**At1g07930, GTP binding Elongation factor Tu family protein in Arabidopsis thaliana [AT1G07930]**

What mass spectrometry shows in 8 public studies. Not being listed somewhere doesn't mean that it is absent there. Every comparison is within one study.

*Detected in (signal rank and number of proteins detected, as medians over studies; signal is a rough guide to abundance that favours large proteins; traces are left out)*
* whole plant [no. 6 of 4300 (3 studies, 3 to 19)]
* dry seed [no. 17 of 2800 (1 study)]
* seed [no. 17 of 1000 (1 study)]

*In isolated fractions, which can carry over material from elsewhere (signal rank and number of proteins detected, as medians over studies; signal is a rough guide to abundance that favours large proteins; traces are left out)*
* chloroplasts [no. 30 of 3700 (1 study)]
* hypocotyl, cytosol [no. 59 of 2900 (1 study)]
* hypocotyl, membranes [no. 40 of 910 (1 study)]
* leaf, thylakoid BN-PAGE band 1 [no. 120 of 460 (1 study)]